**Polar metabolites and lipids in a wild-type mouse splenic macrophage line after poly I:C transfection (HILIC, positive ion)**

An immortalized macrophage line derived from the spleen of a wild-type mouse was transfected with poly I:C, a synthetic double-stranded RNA mimic, and harvested six hours later. Poly I:C activates innate antiviral sensors, including the kinase PKR. Cell extracts were analysed by hydrophilic-interaction LC-MS in positive ion mode, and metabolites were annotated by accurate mass and retention time.

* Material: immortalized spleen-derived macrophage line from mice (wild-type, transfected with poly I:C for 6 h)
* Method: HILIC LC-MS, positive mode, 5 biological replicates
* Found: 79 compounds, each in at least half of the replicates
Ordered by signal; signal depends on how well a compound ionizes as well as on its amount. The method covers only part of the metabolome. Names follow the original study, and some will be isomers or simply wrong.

rank	metabolite	found_in
1	Betaine	5/5
2	Glycerophosphocholine	5/5
3	Carnitine	5/5
4	SM 34:1;O2	5/5
5	PC 36:2	5/5
6	DG 34:1	5/5
7	SM 18:0;O2/24:1	5/5
8	O-Acetylcarnitine	5/5
9	Guanidoacetic acid	5/5
10	5-Methylthioribose 1-phosphate	5/5
11	CAR 3:0	5/5
12	PI 38:3	5/5
13	GABA	5/5
14	Alanine	5/5
15	N-Hexadecylethanolamine	5/5
16	PI 36:0	5/5
17	CAR 4:0	5/5
18	LPC 18:1	5/5
19	PE P-36:2	5/5
20	Asp-Met-Phe-Gly	5/5
21	Tetradecadienal	5/5
22	SM 40:1;O2	5/5
23	SM 34:2;O2	5/5
24	Glu-Thr	5/5
25	2-Methylbutyrylcarnitine	5/5
26	3-Methylguanine	5/5
27	SM 42:3;O2	5/5
28	N-Hydroxyisoleucine	5/5
29	Creatinine	5/5
30	beta-Leucine	5/5
31	LPC O-16:0	5/5
32	Propionylcarnitine	5/5
33	gamma-Glutamylglutamine	5/5
34	N4-Acetylaminobutanal	5/5
35	Glycerophosphoinositol	5/5
36	PE 32:1	5/5
37	Nalpha-Methylhistidine	5/5
38	CAR 16:1	5/5
39	Citrulline	5/5
40	4-Guanidinobutanoic acid	5/5
41	Asn-Lys-Gly-Ser	5/5
42	N6-Methyllysine	5/5
43	N2-Acetylaminoadipic acid	5/5
44	4-(Trimethylammonio)but-2-enoic acid	5/5
45	Tyrosine	5/5
46	5'-Methylthioadenosine	5/5
47	Lys-Val	5/5
48	Ornithine	5/5
49	Adenine	5/5
50	Ribose	4/5
51	Choline	5/5
52	3-Methylhistidine	5/5
53	Ile-Ala-Gly	5/5
54	4-Imidazolone-5-propanoic acid	4/5
55	Sedoheptulose	5/5
56	3-Hydroxy-2-methylpyridine-5-carboxylic acid	5/5
57	N6,N6,N6-Trimethyllysine	5/5
58	CAR 4:0;OH	5/5
59	Ile-Lys-Pro	5/5
60	Leucine or Isoleucine	5/5
61	Hydroxyhexanoic acid	5/5
62	N-Acetylglutamate semialdehyde	4/5
63	Aspartylproline	5/5
64	GDP-mannose	4/5
65	dTTP	5/5
66	N-Acetylglutamine	5/5
67	Pyridoxine	5/5
68	CAR 12:0	4/5
69	N1,N8-Diacetylspermidine	4/5
70	beta-Alanylarginine	5/5
71	Adenosine	5/5
72	Gly-Arg	5/5
73	N-Acetylglucosaminitol	5/5
74	Ile-Lys	5/5
75	Hypoxanthine	4/5
76	Tryptophan	5/5
77	epsilon-(gamma-Glutamyl)lysine	3/5
78	N6-Acetyl-N6-hydroxylysine	4/5
79	Thiamine triphosphate	3/5

Choline-related compounds lead the list: betaine, glycerophosphocholine, several sphingomyelins and a phosphatidylcholine. Carnitine and short-chain acylcarnitines are also prominent. Ionisation efficiency differs widely between compounds, so these peak heights only loosely reflect true amounts, and some osmolytes such as betaine and carnitine can also be taken up from serum in the culture medium. The replicates are repeat cultures of a single immortalized cell line, not separate animals.